Homo sapiens RNF39 RING finger protein 39

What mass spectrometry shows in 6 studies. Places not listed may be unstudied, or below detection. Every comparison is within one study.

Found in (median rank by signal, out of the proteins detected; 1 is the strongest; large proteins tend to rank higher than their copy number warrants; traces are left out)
- transplanted colon organoids	#630 of 6700 (1 study)
- organotypic epidermis	#1400 of 6700 (1 study)
- epidermis	#1200 of 1900 (1 study)
- colon organoids	#2400 of 7500 (1 study)
- stratum corneum	#1700 of 3500 (1 study)
- bronchial epithelial cells (Homo sapiens with Severe acute respiratory syndrome coronavirus 2)	#3100 of 5400 (1 study)
- bronchial epithelial cells (Homo sapiens with Severe acute respiratory syndrome-related coronavirus)	#3300 of 5400 (1 study)

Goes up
- DZNep vs vehicle, SARS-CoV infected [primary normal human bronchial epithelial cells (NHBE) grown in culture]: 1.6x (n=6)
- differentiated cells vs stem cells [differentiated epithelial cells of human colon organoids grown in vitro vs stem cells of human colon organoids grown in vitro]: 2.3x (n=3)
- toxic epidermal necrolysis vs healthy skin [pan-cytokeratin-positive keratinocytes laser-microdissected from FFPE skin biopsies of people]: 2x (n=5)